# PA14_63340, Putative lipoprotein, Pseudomonas aeruginosa

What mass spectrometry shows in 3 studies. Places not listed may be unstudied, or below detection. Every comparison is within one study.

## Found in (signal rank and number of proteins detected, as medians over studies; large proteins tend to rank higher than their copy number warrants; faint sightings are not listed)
  pellicle biofilm — #600 of 1800 (1 study)

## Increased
  10 h vs 1 h of growth — Pseudomonas aeruginosa PA14 liquid cultures — 1.6x (n=4)

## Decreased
  nutrient-replete growth vs 48 h nitrogen starvation — Pseudomonas aeruginosa UCBPP-PA14 cells in MOPS minimal medium — 6.6x (n=4)
  3 h vs 1 h of growth — Pseudomonas aeruginosa PA14 liquid cultures — 1.7x (n=4)